**TGGT1_267130, SAG-related sequence SRS38A in Toxoplasma gondii**

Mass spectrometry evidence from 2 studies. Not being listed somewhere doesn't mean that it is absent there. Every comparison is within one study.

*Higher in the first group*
- iron depletion (deferoxamine) vs control, in Toxoplasma gondii GT1 tachyzoites purified from infected human foreskin fibroblast cultures: 1.8x (n=3)
- 1% oxygen vs 21% oxygen, in parasites with wild-type TgPRO, in Toxoplasma gondii tachyzoites (RH dKU80 background) complemented with TgPRO, grown in human fibroblasts and isolated: 1.7x (n=3)
- 1% oxygen vs 21% oxygen, in parasites with RNA-binding-deficient TgPRO mutant, in Toxoplasma gondii tachyzoites (RH dKU80 background) complemented with TgPRO, grown in human fibroblasts and isolated: 1.4x (n=3)